XP_017286391.1, actin, cytoplasmic 2, Kryptolebias marmoratus

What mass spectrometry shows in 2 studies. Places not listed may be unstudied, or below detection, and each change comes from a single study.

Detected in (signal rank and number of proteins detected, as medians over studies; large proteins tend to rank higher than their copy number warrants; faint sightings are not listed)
* gonad  rank 9 of 370 (1 study)
* liver  rank 36 of 800 (1 study)
* brain  rank 470 of 810 (1 study)
* forebrain  rank 660 of 1200 (1 study)